Title: Venom proteome of the white-bellied carpet viper (Echis leucogaster)

Lyophilized venom pooled from several white-bellied carpet vipers, a West African saw-scaled viper, was digested with trypsin and analysed by label-free LC-MS/MS. No earlier proteome existed for this species, so peptides were matched against all snake sequences in UniProt, and most identifications come from related Echis species. Saw-scaled viper venoms are known for metalloproteinases that activate prothrombin and cause uncontrolled clotting.

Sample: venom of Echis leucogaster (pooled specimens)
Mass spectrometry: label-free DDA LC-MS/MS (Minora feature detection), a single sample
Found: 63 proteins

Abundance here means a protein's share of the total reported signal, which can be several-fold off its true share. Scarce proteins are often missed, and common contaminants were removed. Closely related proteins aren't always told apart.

P0DMT1 (Phospholipase A2 homolog EPL_00195): 31%; E9JGI3 (Metalloproteinase): 26%; Q9PSM9 (Snaclec coagulation factor IX/factor X-binding protein subunit A): 7.3%; A0A140YIG4 (Acidic phospholipase A2): 4.3%; E9JGC9 (Metalloproteinase): 3.8%; Q9PSM8 (Snaclec coagulation factor IX/factor X-binding protein subunit B): 3.4%; Q7LZK0 (Disintegrin echistatin-gamma): 2.4%; A0A0A1WDW9 (C-type lectin J): 2.3%; Q6X5S8 (Snaclec 3): 1.8%; B5U6Y8 (L-amino-acid oxidase): 1.6%; Q9PRP8 (Snaclec carinactivase-1 regulatory subunit 17 kDa chain): 1.5%; E9JGB7 (Metalloproteinase): 1.4%; Svmp3-Eoc404 (Group III snake venom metalloproteinase): 1.4%; B5U6Y6 (Snaclec CTL-Eoc124): 1.3%; E9JGB4 (Metalloproteinase): 0.89%.
E9JGC4 (Metalloproteinase): 0.81%; E9JGB1 (Metalloproteinase): 0.77%; Q6X5S1 (Snaclec 5): 0.75%; Q9PRP7 (Snaclec carinactivase-1 regulatory subunit 14 kDa chain): 0.49%; A0A0A1WD34 (C-type lectin B): 0.45%; E9JGD0 (Metalloproteinase): 0.41%; Q6X5T0 (Snaclec 1): 0.31%; E9JGI1 (Metalloproteinase): 0.28%; E9JFZ5 (Snake venom serine protease): 0.21%; E9JG20 (Serine protease): 0.2%; A0A081DUA8 (Nerve growth factor a): 0.19%; Svmp3-Eoc63 (Group III snake venom metalloproteinase): 0.18%; E9JG63 (Metalloproteinase): 0.17%; Svmp3-Eoc1 (Zinc metalloproteinase-disintegrin-like Eoc1): 0.16%; E9JG78 (Metalloproteinase): 0.13%.
E9JG12 (Serine protease): 0.12%; E9JG69 (Metalloproteinase): 0.11%; A0A0A1WDN5 (L-amino-acid oxidase): 0.11%; P0C7A8 (Disintegrin leucogastin-B): 0.1%; E9JG09 (Serine protease): 0.094%; Q7LZK1 (Disintegrin echistatin-beta): 0.086%; A0A0A1WD30 (C-type lectin G): 0.082%; E9JGK4 (Metalloproteinase): 0.081%; E9JG07 (Snake venom serine protease): 0.078%; E9JG79 (Metalloproteinase): 0.077%; A0A0A1WDQ8 (Vascular endothelial growth factor F): 0.063%; E9JG31 (Metalloproteinase): 0.055%; E9JGC1 (Metalloproteinase): 0.054%; A0A0A1WCD8 (C-type lectin D): 0.053%; E9JG93 (Metalloproteinase): 0.049%.
E9JGC3 (Metalloproteinase): 0.046%; E9JG68 (Metalloproteinase): 0.043%; E9JG96 (Metalloproteinase): 0.04%; Q6X5S0 (Snaclec 7): 0.033%; Svmp3-Eoc186 (Group III snake venom metalloproteinase): 0.025%; E9JG36 (Metalloproteinase): 0.025%; E9JGB9 (Metalloproteinase): 0.022%; E9JGA2 (Metalloproteinase): 0.02%; D5KRX9 (Snake venom serine protease): 0.014%; Eoc00013 (Group III snake venom metalloproteinase): 0.013%; A0A0A1WDX5 (C-type lectin E): 0.0074%; Eoc00095 (Group III snake venom metalloproteinase): 0.0071%; A0A0A1WDU0 (Phospholipase B-like): 0.007%; E9JG70 (Metalloproteinase): 0.0035%; Q90ZZ9 (Phospholipase A2 EC1): 0.0031%.
Asp-Eoc51 (Renin): 0.0018%; E9JGH7 (Metalloproteinase): 0.0017%; B5U6Y7 (Snaclec CTL-Eoc125): 0.00054%.

A phospholipase A2 homolog and a metalloproteinase are the two largest entries, and many further metalloproteinase entries add smaller shares. Snaclecs that bind coagulation factors IX and X, disintegrins such as echistatin-gamma and L-amino-acid oxidase are also present.